# Bos taurus TUBB2A (Tubulin beta chain) [E1BJB1]

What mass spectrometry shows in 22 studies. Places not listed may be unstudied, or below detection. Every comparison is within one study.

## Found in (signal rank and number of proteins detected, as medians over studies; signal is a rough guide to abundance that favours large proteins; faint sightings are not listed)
- arcuate nucleus — #5 of 4300 (1 study)
- cerebral cortex — #3 of 1200 (1 study)
- myoblasts — #140 of 4800 (1 study)
- embryo — #120 of 1700 (1 study)
- oocytes — #80 of 700 (2 studies, 43 to 120)
- corpus luteum — #230 of 1700 (1 study)
- anterior pituitary — #340 of 3800 (1 study)
- blastocyst — #270 of 2200 (2 studies, 26 to 520)
- testis — #630 of 4400 (1 study)
- 8-12 cell embryo — #390 of 1600 (1 study)
- 4-6 cell embryo — #470 of 1600 (1 study)
- milk somatic cells — #620 of 1500 (1 study)
- rumen epithelium — #880 of 3000 (1 study)
- kidney — #1600 of 5200 (1 study)
- endometrial epithelial cells — #1000 of 1700 (1 study)
- sperm — #1100 of 2100 (2 studies, 1100 to 1200)
- MDBK cells — #1900 of 3100 (1 study)
- MDBK cells (Bos taurus with Caprine alphaherpesvirus 1) — #2000 of 3100 (1 study)

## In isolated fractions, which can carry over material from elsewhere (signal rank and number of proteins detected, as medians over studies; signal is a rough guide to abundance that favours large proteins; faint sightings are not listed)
- rod outer segments, membranes — #41 of 2900 (1 study)
- lens cortex, insoluble fraction — #53 of 1200 (1 study)
- ovarian cortex, decellularized extracellular matrix — #130 of 1900 (1 study)
- ovarian medulla, decellularized extracellular matrix — #170 of 2200 (1 study)
- endometrium, decellularized extracellular matrix — #180 of 1900 (1 study)
- oviduct, decellularized extracellular matrix — #200 of 2500 (1 study)
- heart, mitochondria — #450 of 3500 (1 study)

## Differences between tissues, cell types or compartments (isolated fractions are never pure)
- outer cortex region 2 vs inner cortex [insoluble fraction of lens cortex fiber cells from bovine lenses]: 3.8-fold higher (n=4)